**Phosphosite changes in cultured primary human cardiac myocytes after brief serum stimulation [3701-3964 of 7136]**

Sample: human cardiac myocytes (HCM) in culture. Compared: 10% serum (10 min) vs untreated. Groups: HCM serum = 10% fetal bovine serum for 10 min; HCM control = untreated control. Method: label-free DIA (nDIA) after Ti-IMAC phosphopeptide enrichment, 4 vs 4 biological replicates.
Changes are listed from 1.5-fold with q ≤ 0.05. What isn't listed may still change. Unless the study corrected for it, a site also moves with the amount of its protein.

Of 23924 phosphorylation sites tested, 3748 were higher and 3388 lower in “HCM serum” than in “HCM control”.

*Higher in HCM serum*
PLEKHH2 S1458, Pleckstrin homology domain-containing family H member 2 [Q8IVE3] [3.1x, q=0.04]
SMARCC2 T548, SWI/SNF complex subunit SMARCC2 [Q8TAQ2] [3.1x, q=0.02]
MAST2 S209, Microtubule-associated serine/threonine-protein kinase 2 [Q6P0Q8] [3.1x, q=2e-06]
TJAP1 S214, Tight junction-associated protein 1 [Q5JTD0] [3.1x, q=0.0003]
WASHC2A S352, WASH complex subunit 2A [Q641Q2] [3.1x, q=1e-05]
NEO1 S1272, Neogenin [Q92859] [3.1x, q=0.004]
HSPB1 S15, Heat shock protein beta-1 [P04792] [3.1x, q=1e-06]
MTA2 T534, Metastasis-associated protein MTA2 [O94776] [3.1x, q=0.006]
TWF1 S143, Twinfilin-1 [Q12792] [3.1x, q=3e-06]
TRIM28 T541, Transcription intermediary factor 1-beta [Q13263] [3.1x, q=2e-05]
ZNF629 S616, Zinc finger protein 629 [Q9UEG4] [3.1x, q=0.02]
CSPP1 S527, Centrosome and spindle pole-associated protein 1 [Q1MSJ5] [3.1x, q=0.01]
RFLNB S6, Refilin-B [Q8N5W9] [3.1x, q=8e-06]
PALM2AKAP2 S979, PALM2-AKAP2 fusion protein [Q9Y2D5] [3.1x, q=7e-06]
SYNJ1 S1421, Synaptojanin-1 [O43426] [3.1x, q=0.003]
RAB11B S42, Ras-related protein Rab-11B [Q15907] [3.1x, q=2e-06]
JUN S63, Transcription factor Jun [P05412] [3.1x, q=6e-06]
PLEC S4670, Plectin [Q15149] [3.1x, q=0.001]
FAM171A1 T412, Protein FAM171A1 [Q5VUB5] [3.1x, q=0.03]
NR2C2 S219, Nuclear receptor subfamily 2 group C member 2 [P49116] [3x, q=8e-05]
ZNF410 S370, Zinc finger protein 410 [Q86VK4] [3x, q=0.006]
DAAM2 S691, Disheveled-associated activator of morphogenesis 2 [Q86T65] [3x, q=0.02]
ANK3 S906, Ankyrin-3 [Q12955] [3x, q=0.03]
HNRNPU S59, Heterogeneous nuclear ribonucleoprotein U [Q00839] [3x, q=0.001]
RBMXL1 S175, RNA binding motif protein, X-linked-like-1 [Q96E39] [3x, q=0.0003]
LRCH3 S583, DISP complex protein LRCH3 [Q96II8] [3x, q=6e-05]
COBLL1 S821, Cordon-bleu protein-like 1 [Q53SF7] [3x, q=8e-06]
POLR1G S285, DNA-directed RNA polymerase I subunit RPA34 [O15446] [3x, q=0.0006]
SYNPO2 Y840, Synaptopodin-2 [Q9UMS6] [3x, q=0.0003]
ACTN1 S172, Alpha-actinin-1 [P12814] [3x, q=0.02]
RB1 T373, Retinoblastoma-associated protein [P06400] [3x, q=0.0001]
POLDIP3 S275, Polymerase delta-interacting protein 3 [Q9BY77] [3x, q=0.0003]
RAF1 S642, RAF proto-oncogene serine/threonine-protein kinase [P04049] [3x, q=1e-05]
VSIR S235, V-type immunoglobulin domain-containing suppressor of T-cell activation [Q9H7M9] [3x, q=2e-05]
S1PR2 S343, Sphingosine 1-phosphate receptor 2 [O95136] [3x, q=2e-05]
NIFK S218, MKI67 FHA domain-interacting nucleolar phosphoprotein [Q9BYG3] [3x, q=0.03]
KIF4A S801, Chromosome-associated kinesin KIF4A [O95239] [3x, q=1e-05]
AASDH S649, Beta-alanine-activating enzyme [Q4L235] [3x, q=0.0005]
C2CD2 T445, C2 domain-containing protein 2 [Q9Y426] [3x, q=0.009]
PDLIM5 S332, PDZ and LIM domain protein 5 [Q96HC4] [3x, q=0.0008]
RAB11A S190, Ras-related protein Rab-11A [P62491] [3x, q=0.01]
PHIP S674, PH-interacting protein [Q8WWQ0] [3x, q=2e-05]
RAPH1 S933, Ras-associated and pleckstrin homology domains-containing protein 1 [Q70E73] [3x, q=0.003]
RAB11FIP5 S418, Rab11 family-interacting protein 5 [Q9BXF6] [3x, q=0.001]
CNK3/IPCEF1 Y354, CNK3/IPCEF1 fusion protein [G9CGD6] [3x, q=0.03]
DNMBP S1268, Dynamin-binding protein [Q6XZF7] [3x, q=0.003]
EI24 S330, Etoposide-induced protein 2.4 homolog [O14681] [3x, q=0.006]
EI24 S326, Etoposide-induced protein 2.4 homolog [O14681] [3x, q=0.006]
BBX S159, HMG box transcription factor BBX [Q8WY36] [3x, q=2e-05]
COPRS S61, Coordinator of PRMT5 and differentiation stimulator [Q9NQ92] [3x, q=9e-06]
BORCS8 S118, BLOC-1-related complex subunit 8 [Q96FH0] [3x, q=4e-05]
PHLDB1 S453, Pleckstrin homology-like domain family B member 1 [Q86UU1] [3x, q=0.01]
PDXDC1 S757, Pyridoxal-dependent decarboxylase domain-containing protein 1 [Q6P996] [3x, q=0.01]
UBXN2B S66, UBX domain-containing protein 2B [Q14CS0] [3x, q=0.001]
RELL1 S161, RELT-like protein 1 [Q8IUW5] [3x, q=0.0004]
TAB2 S450, TGF-beta-activated kinase 1 and MAP3K7-binding protein 2 [Q9NYJ8] [3x, q=0.004]
RBM10 S531, RNA-binding protein 10 [P98175] [3x, q=0.0001]
PARD3 Y451, Partitioning defective 3 homolog [Q8TEW0] [3x, q=0.01]
MATR3 S188, Matrin-3 [P43243] [3x, q=2e-06]
HDAC5 S661, Histone deacetylase 5 [Q9UQL6] [3x, q=2e-05]
MFF S202, Mitochondrial fission factor [Q9GZY8] [3x, q=0.0003]
TAB1 S378, TGF-beta-activated kinase 1 and MAP3K7-binding protein 1 [Q15750] [3x, q=0.003]
PRUNE2 S918, Protein prune homolog 2 [Q8WUY3] [3x, q=0.05]
SIPA1 S74, Signal-induced proliferation-associated protein 1 [Q96FS4] [3x, q=0.003]
RAPGEF2 S960, Rap guanine nucleotide exchange factor 2 [Q9Y4G8] [3x, q=0.001]
AHNAK S5430, Neuroblast differentiation-associated protein AHNAK [Q09666] [3x, q=0.03]
VEZF1 S518, Vascular endothelial zinc finger 1 [Q14119] [3x, q=0.0008]
TNKS1BP1 S1103, 182 kDa tankyrase-1-binding protein [Q9C0C2] [3x, q=8e-06]
SORBS3 S606, Vinexin [O60504] [3x, q=3e-06]
ZBTB38 S200, Zinc finger and BTB domain-containing protein 38 [Q8NAP3] [3x, q=0.0009]
SMAD1 S465, Mothers against decapentaplegic homolog 1 [Q15797] [3x, q=0.008]
MOCS2 S20, Molybdopterin synthase catalytic subunit [O96007] [3x, q=3e-05]
DALRD3 S209, DALR anticodon-binding domain-containing protein 3 [Q5D0E6] [3x, q=0.0002]
ANKLE2 S268, Ankyrin repeat and LEM domain-containing protein 2 [Q86XL3] [3x, q=6e-06]
RELL1 S157, RELT-like protein 1 [Q8IUW5] [3x, q=0.0001]
ZFC3H1 S352, Zinc finger C3H1 domain-containing protein [O60293] [3x, q=8e-05]
FAM83H S1025, Protein FAM83H [Q6ZRV2] [2.9x, q=7e-05]
LARP1 S584, La-related protein 1 [Q6PKG0] [2.9x, q=0.001]
ARFIP1 S132, Arfaptin-1 [P53367] [2.9x, q=7e-05]
SHTN1 S249, Shootin-1 [A0MZ66] [2.9x, q=0.03]
PAK1 T212, Serine/threonine-protein kinase PAK 1 [Q13153] [2.9x, q=4e-05]
FYCO1 S342, FYVE and coiled-coil domain-containing protein 1 [Q9BQS8] [2.9x, q=2e-05]
SCRIB T1342, Protein scribble homolog [Q14160] [2.9x, q=4e-05]
GAB2 S543, GRB2-associated-binding protein 2 [Q9UQC2] [2.9x, q=0.05]
AHDC1 T1511, Transcription factor Gibbin [Q5TGY3] [2.9x, q=0.0002]
ROCK1 S1336, Rho-associated protein kinase 1 [Q13464] [2.9x, q=0.04]
CDK13 S1048, Cyclin-dependent kinase 13 [Q14004] [2.9x, q=0.04]
MAST4 S1377, Microtubule-associated serine/threonine-protein kinase 4 [O15021] [2.9x, q=0.01]
RBPMS T118, RNA-binding protein with multiple splicing [Q93062] [2.9x, q=2e-05]
RIF1 S1008, Telomere-associated protein RIF1 [Q5UIP0] [2.9x, q=0.04]
LATS1 S84, Serine/threonine-protein kinase LATS1 [O95835] [2.9x, q=0.006]
FOXP4 S554, Forkhead box protein P4 [Q8IVH2] [2.9x, q=7e-05]
OPTN S206, Optineurin [Q96CV9] [2.9x, q=2e-05]
GAREM1 S625, GRB2-associated and regulator of MAPK protein 1 [Q9H706] [2.9x, q=0.008]
ERBIN S620, Erbin [Q96RT1] [2.9x, q=0.02]
PRKD1 S742, Serine/threonine-protein kinase D1 [Q15139] [2.9x, q=3e-05]
TRAPPC8 S259, Trafficking protein particle complex subunit 8 [Q9Y2L5] [2.9x, q=0.002]
HEBP1 S12, Heme-binding protein 1 [Q9NRV9] [2.9x, q=0.04]
EPN1 S454, Epsin-1 [Q9Y6I3] [2.9x, q=4e-05]
LPP Y317, Lipoma-preferred partner [Q93052] [2.9x, q=0.05]
RIF1 S402, Telomere-associated protein RIF1 [Q5UIP0] [2.9x, q=0.02]
STAG1 T1108, Cohesin subunit SA-1 [Q8WVM7] [2.9x, q=6e-05]
ZNF609 T829, Zinc finger protein 609 [O15014] [2.9x, q=0.03]
EIF4ENIF1 S115, Eukaryotic translation initiation factor 4E transporter [Q9NRA8] [2.9x, q=0.04]
PDPK2P T10, Putative 3-phosphoinositide-dependent protein kinase 2 [Q6A1A2] [2.9x, q=6e-05]
PPP1R9B S205, Neurabin-2 [Q96SB3] [2.9x, q=0.003]
LIMA1 S225, LIM domain and actin-binding protein 1 [Q9UHB6] [2.9x, q=0.0002]
TNKS1BP1 S1385, 182 kDa tankyrase-1-binding protein [Q9C0C2] [2.9x, q=8e-06]
SLF2 S653, SMC5-SMC6 complex localization factor protein 2 [Q8IX21] [2.9x, q=0.0002]
TNS1 S558, Tensin-1 [Q9HBL0] [2.9x, q=0.0002]
SLX9 T138, Ribosome biogenesis protein SLX9 homolog [Q9NSI2] [2.9x, q=0.003]
GBF1 S1774, Golgi-specific brefeldin A-resistance guanine nucleotide exchange factor 1 [Q92538] [2.9x, q=6e-06]
MAP1A S1749, Microtubule-associated protein 1A [P78559] [2.9x, q=0.0008]
NRBP2 S209, Nuclear receptor-binding protein 2 [Q9NSY0] [2.9x, q=1e-05]
HMOX1 T252, Heme oxygenase 1 [P09601] [2.9x, q=0.0003]
ARHGAP29 S179, Rho GTPase-activating protein 29 [Q52LW3] [2.9x, q=0.001]
ZMYM1 S336, Zinc finger MYM-type protein 1 [Q5SVZ6] [2.9x, q=0.02]
PDLIM2 S137, PDZ and LIM domain protein 2 [Q96JY6] [2.9x, q=0.01]
PRKDC S3205, DNA-dependent protein kinase catalytic subunit [P78527] [2.9x, q=0.007]
PRDX6 T177, Peroxiredoxin-6 [P30041] [2.9x, q=0.05]
MFSD6 S644, Major facilitator superfamily domain-containing protein 6 [Q6ZSS7] [2.9x, q=7e-05]
UTRN S2213, Utrophin [P46939] [2.9x, q=0.0006]
OBI1 S526, ORC ubiquitin ligase 1 [Q5W0B1] [2.9x, q=0.004]
EIF2AK3 S715, Eukaryotic translation initiation factor 2-alpha kinase 3 [Q9NZJ5] [2.9x, q=4e-06]
TNRC6B S1570, Trinucleotide repeat-containing gene 6B protein [Q9UPQ9] [2.9x, q=0.001]
COG4 S17, Conserved oligomeric Golgi complex subunit 4 [Q9H9E3] [2.9x, q=0.05]
RDX S533, Radixin [P35241] [2.9x, q=0.0002]
PRUNE2 S1723, Protein prune homolog 2 [Q8WUY3] [2.9x, q=0.005]
SEC16A T2054, Protein transport protein Sec16A [O15027] [2.9x, q=1e-05]
CCDC149 S384, Coiled-coil domain-containing protein 149 [Q6ZUS6] [2.9x, q=0.0002]
RASA2 S217, Ras GTPase-activating protein 2 [Q15283] [2.9x, q=3e-05]
TOP2B S1452, DNA topoisomerase 2-beta [Q02880] [2.9x, q=0.004]

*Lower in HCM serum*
EIF4G2 S395, Eukaryotic translation initiation factor 4 gamma 2 [P78344] [2.7x, q=2e-05]
MARK3 S42, MAP/microtubule affinity-regulating kinase 3 [P27448] [2.7x, q=0.02]
PLEKHA4 S241, Pleckstrin homology domain-containing family A member 4 [Q9H4M7] [2.7x, q=0.04]
ARID1B T1325, AT-rich interactive domain-containing protein 1B [Q8NFD5] [2.7x, q=0.005]
PARP12 S263, Protein mono-ADP-ribosyltransferase PARP12 [Q9H0J9] [2.7x, q=0.01]
MKI67 S1571, Proliferation marker protein Ki-67 [P46013] [2.6x, q=0.04]
PPIP5K2 S1006, Inositol hexakisphosphate and diphosphoinositol-pentakisphosphate kinase 2 [O43314] [2.6x, q=2e-05]
AAK1 S731, AP2-associated protein kinase 1 [Q2M2I8] [2.6x, q=0.0006]
MAP1A S605, Microtubule-associated protein 1A [P78559] [2.6x, q=0.02]
GNG12 S26, Guanine nucleotide-binding protein G(I)/G(S)/G(O) subunit gamma-12 [Q9UBI6] [2.6x, q=0.03]
EFCAB7 S206, EF-hand calcium-binding domain-containing protein 7 [A8K855] [2.6x, q=0.0003]
MAP7D1 S306, MAP7 domain-containing protein 1 [Q3KQU3] [2.6x, q=0.03]
RPS4X S223, Small ribosomal subunit protein eS4, X isoform [P62701] [2.6x, q=0.03]
TIAM1 S1466, Rho guanine nucleotide exchange factor TIAM1 [Q13009] [2.6x, q=0.0007]
SH2B3 S120, SH2B adapter protein 3 [Q9UQQ2] [2.6x, q=3e-05]
ABCA8 S1310, ABC-type organic anion transporter ABCA8 [O94911] [2.6x, q=0.002]
CREBBP S2425, CREB-binding protein [Q92793] [2.6x, q=0.02]
GIPC1 S222, PDZ domain-containing protein GIPC1 [O14908] [2.6x, q=0.004]
CEP68 S435, Centrosomal protein of 68 kDa [Q76N32] [2.6x, q=0.0008]
ACTB S300, Actin, cytoplasmic 1 [P60709] [2.6x, q=0.007]
CRACD T1174, Capping protein-inhibiting regulator of actin dynamics [Q6ZU35] [2.6x, q=0.04]
SLC38A1 S52, Sodium-coupled neutral amino acid symporter 1 [Q9H2H9] [2.6x, q=0.01]
AHNAK S5739, Neuroblast differentiation-associated protein AHNAK [Q09666] [2.6x, q=1e-05]
FARP2 S428, FERM, ARHGEF and pleckstrin domain-containing protein 2 [O94887] [2.6x, q=6e-05]
MICALL2 S712, MICAL-like protein 2 [Q8IY33] [2.6x, q=3e-05]
FAH T313, Fumarylacetoacetase [P16930] [2.6x, q=0.02]
PHIP Y140, PH-interacting protein [Q8WWQ0] [2.6x, q=0.01]
HTT S432, Huntingtin [P42858] [2.6x, q=0.001]
CENPT S47, Centromere protein T [Q96BT3] [2.6x, q=0.02]
SPIRE2 S387, Protein spire homolog 2 [Q8WWL2] [2.6x, q=0.0002]
AFF1 S212, AF4/FMR2 family member 1 [P51825] [2.6x, q=0.006]
AFF1 S206, AF4/FMR2 family member 1 [P51825] [2.6x, q=0.006]
TMCC2 S194, Transmembrane and coiled-coil domains protein 2 [O75069] [2.6x, q=0.04]
ARFGEF2 S1511, Brefeldin A-inhibited guanine nucleotide-exchange protein 2 [Q9Y6D5] [2.6x, q=0.0004]
SLC30A1 T217, Proton-coupled zinc antiporter SLC30A1 [Q9Y6M5] [2.6x, q=0.05]
CASP4 S83, Caspase-4 [P49662] [2.6x, q=0.0009]
RELCH T168, RAB11-binding protein RELCH [Q9P260] [2.6x, q=0.008]
EHMT2 S237, Histone-lysine N-methyltransferase EHMT2 [Q96KQ7] [2.6x, q=0.03]
COL6A3 S2904, Collagen alpha-3(VI) chain [P12111] [2.6x, q=0.02]
ARCN1 S195, Coatomer subunit delta [P48444] [2.6x, q=0.01]
HBS1L T231, HBS1-like protein [Q9Y450] [2.6x, q=4e-05]
PEAK1 S1001, Inactive tyrosine-protein kinase PEAK1 [Q9H792] [2.6x, q=0.02]
EFS S331, Embryonal Fyn-associated substrate [O43281] [2.6x, q=0.008]
DCP1A S353, mRNA-decapping enzyme 1A [Q9NPI6] [2.6x, q=9e-06]
DMXL1 S1830, DmX-like protein 1 [Q9Y485] [2.6x, q=0.0003]
NCOR1 S2253, Nuclear receptor corepressor 1 [O75376] [2.6x, q=0.04]
YAP1 S164, Transcriptional coactivator YAP1 [P46937] [2.6x, q=0.02]
CIT S480, Citron Rho-interacting kinase [O14578] [2.6x, q=0.008]
ZC3H13 S348, Zinc finger CCCH domain-containing protein 13 [Q5T200] [2.6x, q=0.02]
TNRC18 S991 and/or S995 and/or S999, Trinucleotide repeat-containing gene 18 protein [O15417] [2.6x, q=0.04]
PKN1 T774, Serine/threonine-protein kinase N1 [Q16512] [2.6x, q=0.0002]
TMEM233 S7, Transmembrane protein 233 [B4DJY2] [2.6x, q=0.04]
MACF1 S7209, Microtubule-actin cross-linking factor 1, isoforms 1/2/3/4/5 [Q9UPN3] [2.6x, q=0.009]
RUSC1 S432, AP-4 complex accessory subunit RUSC1 [Q9BVN2] [2.6x, q=0.0005]
ERBIN S403, Erbin [Q96RT1] [2.6x, q=0.04]
TAB1 S16, TGF-beta-activated kinase 1 and MAP3K7-binding protein 1 [Q15750] [2.6x, q=0.01]
PARP14 S1403, Protein mono-ADP-ribosyltransferase PARP14 [Q460N5] [2.6x, q=0.03]
CASC3 S45, Protein CASC3 [O15234] [2.6x, q=0.002]
TBKBP1 S365, TANK-binding kinase 1-binding protein 1 [A7MCY6] [2.6x, q=0.02]
EPB41L2 S676, Band 4.1-like protein 2 [O43491] [2.6x, q=0.0006]
FAAP100 S667, Fanconi anemia core complex-associated protein 100 [Q0VG06] [2.6x, q=0.005]
PLEKHA4 S229, Pleckstrin homology domain-containing family A member 4 [Q9H4M7] [2.6x, q=0.05]
SLC2A13 S6, Proton myo-inositol cotransporter [Q96QE2] [2.6x, q=0.002]
ZNF784 T37, Zinc finger protein 784 [Q8NCA9] [2.6x, q=0.01]
TACC2 S2512, Transforming acidic coiled-coil-containing protein 2 [O95359] [2.6x, q=0.01]
TACC3 S250, Transforming acidic coiled-coil-containing protein 3 [Q9Y6A5] [2.6x, q=0.008]
EPB41L5 S517, Band 4.1-like protein 5 [Q9HCM4] [2.6x, q=3e-06]
RAPGEF1 S307, Rap guanine nucleotide exchange factor 1 [Q13905] [2.6x, q=0.04]
ZC3H13 S346, Zinc finger CCCH domain-containing protein 13 [Q5T200] [2.6x, q=0.02]
KCMF1 S2, E3 ubiquitin-protein ligase KCMF1 [Q9P0J7] [2.6x, q=0.0005]
NAV1 S1105, Neuron navigator 1 [Q8NEY1] [2.6x, q=0.003]
PPP3CC S463, Serine/threonine-protein phosphatase 2B catalytic subunit gamma isoform [P48454] [2.6x, q=0.01]
PCNT S1653, Pericentrin [O95613] [2.5x, q=0.04]
FAM53C S299, Protein FAM53C [Q9NYF3] [2.5x, q=0.002]
TAF9 T178, Transcription initiation factor TFIID subunit 9 [Q16594] [2.5x, q=0.04]
PTPDC1 S394, Protein tyrosine phosphatase domain-containing protein 1 [A2A3K4] [2.5x, q=0.01]
FILIP1L T955, Filamin A-interacting protein 1-like [Q4L180] [2.5x, q=0.02]
AHNAK2 S589, Protein AHNAK2 [Q8IVF2] [2.5x, q=0.0003]
LZTS1 S47, Leucine zipper putative tumor suppressor 1 [Q9Y250] [2.5x, q=0.009]
RALGAPB T379, Ral GTPase-activating protein subunit beta [Q86X10] [2.5x, q=2e-05]
DIAPH3 S1093, Protein diaphanous homolog 3 [Q9NSV4] [2.5x, q=0.002]
MTSS2 S428, Protein MTSS 2 [Q765P7] [2.5x, q=0.003]
PEAK1 S1217, Inactive tyrosine-protein kinase PEAK1 [Q9H792] [2.5x, q=2e-06]
RUFY1 T74, RUN and FYVE domain-containing protein 1 [Q96T51] [2.5x, q=0.02]
AKAP10 S52, A-kinase anchor protein 10, mitochondrial [O43572] [2.5x, q=0.01]
ARHGAP29 S1089, Rho GTPase-activating protein 29 [Q52LW3] [2.5x, q=0.02]
KIDINS220 S1718, Kinase D-interacting substrate of 220 kDa [Q9ULH0] [2.5x, q=0.01]
NAV1 T159, Neuron navigator 1 [Q8NEY1] [2.5x, q=0.05]
POM121C S190, Nuclear envelope pore membrane protein POM 121C [A8CG34] [2.5x, q=0.009]
EPN2 T508, Epsin-2 [O95208] [2.5x, q=0.0008]
FSD1 S317, Fibronectin type III and SPRY domain-containing protein 1 [Q9BTV5] [2.5x, q=0.02]
LPP Y137, Lipoma-preferred partner [Q93052] [2.5x, q=0.002]
SPTAN1 S1363, Spectrin alpha chain, non-erythrocytic 1 [Q13813] [2.5x, q=0.003]
ATG14 S232, Beclin 1-associated autophagy-related key regulator [Q6ZNE5] [2.5x, q=0.006]
PHC2 T218, Polyhomeotic-like protein 2 [Q8IXK0] [2.5x, q=0.01]
ATXN2L S680, Ataxin-2-like protein [Q8WWM7] [2.5x, q=0.0003]
HSPG2 S2986, Basement membrane-specific heparan sulfate proteoglycan core protein [P98160] [2.5x, q=0.03]
KPNA6 S6, Importin subunit alpha-7 [O60684] [2.5x, q=3e-05]
TNIK S548, TRAF2 and NCK-interacting protein kinase [Q9UKE5] [2.5x, q=0.006]
TSC22D4 T211, TSC22 domain family protein 4 [Q9Y3Q8] [2.5x, q=0.001]
FOXK1 S257, Forkhead box protein K1 [P85037] [2.5x, q=0.0003]
CC2D1A S292, Coiled-coil and C2 domain-containing protein 1A [Q6P1N0] [2.5x, q=0.0004]
KMT2D S3130, Histone-lysine N-methyltransferase 2D [O14686] [2.5x, q=0.009]
ATAT1 S315, Alpha-tubulin N-acetyltransferase 1 [Q5SQI0] [2.5x, q=2e-05]
DYNC1LI1 S398, Cytoplasmic dynein 1 light intermediate chain 1 [Q9Y6G9] [2.5x, q=0.002]
ZDHHC5 S296, Palmitoyltransferase ZDHHC5 [Q9C0B5] [2.5x, q=0.02]
CCDC9 S248, Coiled-coil domain-containing protein 9 [Q9Y3X0] [2.5x, q=0.04]
WIPF2 S155, WAS/WASL-interacting protein family member 2 [Q8TF74] [2.5x, q=0.02]
CTNND1 S920, Catenin delta-1 [O60716] [2.5x, q=5e-06]
PLEKHA4 S563, Pleckstrin homology domain-containing family A member 4 [Q9H4M7] [2.5x, q=0.0006]
PCIF1 T150, mRNA (2'-O-methyladenosine-N(6)-)-methyltransferase [Q9H4Z3] [2.5x, q=0.0002]
UBAP2L T425, Ubiquitin-associated protein 2-like [Q14157] [2.5x, q=0.0003]
ARHGEF40 S262, Rho guanine nucleotide exchange factor 40 [Q8TER5] [2.5x, q=5e-06]
RPL27A S68, Large ribosomal subunit protein uL15 [P46776] [2.5x, q=0.02]
TNKS1BP1 S1004, 182 kDa tankyrase-1-binding protein [Q9C0C2] [2.5x, q=0.009]
KCTD15 S35, BTB/POZ domain-containing protein KCTD15 [Q96SI1] [2.5x, q=0.03]
TJP2 S325, Tight junction protein 2 [Q9UDY2] [2.5x, q=0.002]
GIT2 S7, ARF GTPase-activating protein GIT2 [Q14161] [2.5x, q=0.002]
TMEM237 S49, Transmembrane protein 237 [Q96Q45] [2.5x, q=0.005]
AHNAK T490, Neuroblast differentiation-associated protein AHNAK [Q09666] [2.5x, q=0.002]
NRIP3 S40, Nuclear receptor-interacting protein 3 [Q9NQ35] [2.5x, q=0.003]
MKI67 S1329, Proliferation marker protein Ki-67 [P46013] [2.5x, q=0.04]
TICAM2 S41, TIR domain-containing adapter molecule 2 [Q86XR7] [2.5x, q=0.03]
ATXN2 S814, Ataxin-2 [Q99700] [2.5x, q=0.0006]
SYNPO T756, Synaptopodin [Q8N3V7] [2.5x, q=0.03]
ZBTB38 S130, Zinc finger and BTB domain-containing protein 38 [Q8NAP3] [2.5x, q=0.008]
HSP90AB1 S615, Heat shock protein HSP 90-beta [P08238] [2.5x, q=0.003]
ANKS1B T513, Ankyrin repeat and sterile alpha motif domain-containing protein 1B [Q7Z6G8] [2.5x, q=0.02]
ANLN S323, Anillin [Q9NQW6] [2.5x, q=0.02]
OBSL1 S10, Obscurin-like protein 1 [O75147] [2.5x, q=0.02]
NHSL2 S293, NHS-like protein 2 [Q5HYW2] [2.5x, q=0.03]
CAMK2G S349, Calcium/calmodulin-dependent protein kinase type II subunit gamma [Q13555] [2.5x, q=0.008]